## Igfals Insulin-like growth factor-binding protein complex acid labile subunit, Mus musculus

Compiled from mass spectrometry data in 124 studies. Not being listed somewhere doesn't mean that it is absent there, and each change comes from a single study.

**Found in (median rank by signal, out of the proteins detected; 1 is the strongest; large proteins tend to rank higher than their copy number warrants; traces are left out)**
  ascites: #140 of 1500 (2 studies)
  afferent mesenteric lymph: #75 of 330 (1 study)
  efferent mesenteric lymph: #91 of 350 (1 study)
  blood plasma: #130 of 450 (20 studies, middle half 100 to 150)
  blood serum: #140 of 350 (7 studies, 100 to 160)
  blood myeloid cells: #590 of 6000 (1 study)
  synovial fluid: #370 of 2000 (1 study)
  blood plasma (Mus musculus with Candida albicans): #180 of 300 (1 study)
  amniotic fluid: #250 of 530 (1 study)
  cerebrospinal fluid: #500 of 1800 (5 studies, 410 to 860)
  brain interstitial fluid: #330 of 510 (1 study)
  bronchoalveolar lavage fluid: #660 of 1900 (2 studies, 440 to 890)
  pancreatic islets: #1800 of 8400 (3 studies, 1600 to 2900)
  MIN6 cells: #2100 of 8300 (1 study)
  kidney glomerulus: #2400 of 8800 (1 study)
  testis: #2600 of 8900 (2 studies, 770 to 4400)
  subcutaneous white adipose tissue: #2200 of 6100 (3 studies, 2000 to 2700)
  saliva: #1500 of 2700 (1 study)
  gonadal adipose tissue: #2400 of 6400 (1 study)
  sciatic nerve: #2700 of 6700 (2 studies, 1800 to 3600)
  bone marrow: #1700 of 2600 (1 study)
  calvaria: #2300 of 4600 (1 study)
  visceral adipose tissue: #2700 of 6300 (2 studies, 2400 to 3000)
  subcutaneous adipose tissue: #2700 of 6200 (2 studies, 2100 to 3200)
  adipose tissue: #2800 of 6500 (1 study)
  cardiomyocytes: #3000 of 5500 (1 study)
  lung tumor: #2700 of 4400 (1 study)
  embryonic fibroblasts: #3900 of 8800 (1 study)
  heart left ventricle: #3000 of 5100 (1 study)
  heart: #3000 of 4700 (5 studies, 1700 to 3700)
  lung: #3700 of 7000 (7 studies, 810 to 5100)
  brown adipose tissue: #3800 of 7000 (2 studies, 3600 to 3900)
  pancreas: #4000 of 7900 (1 study)
  right atrium: #3500 of 5500 (1 study)
  liver: #3700 of 6000 (27 studies, middle half 2900 to 4000)
  mammary xenograft tumor (Homo sapiens with Mus musculus): #4400 of 8100 (1 study)
  left atrium: #3600 of 5300 (2 studies, 3400 to 3700)
  neuroblastoma tumor: #4500 of 8200 (2 studies, 3400 to 5700)
  thoracic aorta: #4900 of 7900 (1 study)
  kidney: #4800 of 7000 (4 studies, 3400 to 5600)
  glomeruli: #6500 of 9700 (1 study)
  brain: #7300 of 11000 (1 study)

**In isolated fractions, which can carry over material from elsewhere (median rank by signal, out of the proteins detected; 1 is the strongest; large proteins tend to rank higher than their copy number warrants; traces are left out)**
  reprogrammed hepatocytes, culture medium: #110 of 1700 (1 study)
  blood plasma, depleted of abundant proteins: #45 of 180 (1 study)
  blood serum, glycoprotein enrichment: #84 of 600 (1 study)
  blood serum, depleted of abundant proteins: #100 of 760 (4 studies, 59 to 140)
  blood serum, HDL: #100 of 610 (1 study)
  blood plasma, extracellular vesicles: #220 of 1700 (2 studies, 180 to 250)
  blood serum, LDL: #110 of 400 (1 study)
  cultured cancer cell lines, extracellular vesicles: #280 of 1400 (1 study)
  MIN6 cells, extracellular vesicles: #260 of 1100 (1 study)
  brain endothelial cells, extracellular vesicles: #1000 of 4900 (1 study)
  primary hepatocytes, culture medium: #830 of 2900 (1 study)

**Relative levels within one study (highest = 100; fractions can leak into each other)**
  liver 100, kidney 79, brain 38
  subcutaneous white adipose tissue 100, gonadal adipose tissue 76, lung 70, heart 66, down to spleen 24
  sciatic nerve 100, paw skin 17

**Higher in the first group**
  microgravity vs artificial 1 g, both during spaceflight, in femoral diaphysis of C57BL/6J mice flown on the International Space Station: 2.6x (n=5)
  high-fat diet-induced obesity vs chow-fed control, in inguinal white adipose tissue of adult male C57BL/6J mice: 1.6x (n=5)
  cerulein-induced acute pancreatitis vs sham, in pancreas of mice: 2.1x (n=6)
  corneal abrasion (18 h) vs basal, in Pax6+/- mutant mice, in tears of adult female mice: quantified only in Female mutant abraded (n=5)
  proximal tubule megalin deletion vs Cre-negative control, before cardiac arrest and CPR, in 24 h urine collections from adult LRP2(fl/fl);apoE-Cre mice: 2.7x (n=2)
  high-fat diet in low responders vs control diet, in visceral white adipose tissue of adult male C57BL/6 mice: 1.6x (n=6)

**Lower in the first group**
  Candida albicans infection vs naive, in wild-type mice, in blood plasma of C57BL/6J wild-type mice: 8.3x (n=6)
  yeast infection (72 h) vs naive, in wild-type mice, in blood plasma of 8-week-old C57BL/6J wild-type mice: 8.3x (n=6)
  5 days after Trypanosoma brucei brucei infection vs before infection, in control Black mice, in blood plasma of C57BL/6 (Black) mice: 6.6x (n=4)
  5 days after Trypanosoma brucei brucei infection vs before infection, in haptoglobin-knockout mice, in blood plasma of haptoglobin-knockout mice: 7.2x (n=4)
  12 days after Trypanosoma brucei brucei infection vs before infection, in control Black mice, in blood plasma of C57BL/6 (Black) mice: 4.1x (n=3)
  12 days after Trypanosoma brucei brucei infection vs before infection, in haptoglobin-knockout mice, in blood plasma of haptoglobin-knockout mice: 3.9x (n=3)
  malaria-associated ARDS at 7 days post-infection vs uninfected control, in serum of adult male DBA/2 mice: 15x (n=4)
  malaria-associated ARDS at 9 days post-infection vs uninfected control, in serum of adult male DBA/2 mice: 12x (n=4)
  malaria-associated ARDS at 7 days post-infection vs uninfected control, in TCA/acetone-precipitated serum of adult male DBA/2 mice: 12x (n=4)
  malaria-associated ARDS at 9 days post-infection vs uninfected control, in TCA/acetone-precipitated serum of adult male DBA/2 mice: 8.7x (n=4)
  8 weeks high-fat diet vs 8 weeks regular chow, in epididymal visceral white adipose tissue of mice: 3.1x (n=5)
  4 weeks high-fat diet then 4 weeks chow vs 8 weeks regular chow, in epididymal visceral white adipose tissue of mice: 3.3x (n=5)
  Coxiella burnetii infection vs uninfected, in extracellular vesicles from J774 mouse macrophage cultures: 2.3x
  CCl4 vs olive oil control, in liver of male C57BL/6 mice: 1.3x (n=3)
  hepatocyte Tsc1 knockout with RagA GTP vs wild type, in livers of adult female mice after 24 h fasting: 1.6x (n=4)
  hepatocyte-specific Atg7 knockout vs control, in cytoplasmic fraction of livers from 3-month-old C57BL/6 mice: 3.1x
  5% protein vs 20% protein diet, both high-carbohydrate, wild type, in white adipose tissue of mice: 1.6x (n=4)

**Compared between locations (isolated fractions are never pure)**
  kidney vs brain, in Mus musculus: 2x higher (n=2)
  liver vs brain, in Mus musculus: 2.6x higher (n=2)
  right atrium vs right ventricle, in heart tissue of mice: 2.2x higher (n=3)